== Tb927.5.2820 Serine/threonine-protein kinase NEK6, putative, Trypanosoma brucei [Tb927.5.2820:mRNA-p1] ==

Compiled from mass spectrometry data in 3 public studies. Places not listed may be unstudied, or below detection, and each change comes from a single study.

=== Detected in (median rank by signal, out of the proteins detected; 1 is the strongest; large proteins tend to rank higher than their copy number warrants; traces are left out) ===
  cultured cells: no. 1600 of 3800 (2 studies, 1100 to 2000)
  bloodstream form: no. 2700 of 3900 (1 study)

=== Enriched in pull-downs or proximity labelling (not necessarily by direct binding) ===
  CARP3-BirA* proximity labelling vs control [streptavidin pull-downs from Trypanosoma brucei bloodstream forms]: quantified only in CARP3-BirA* (n=3)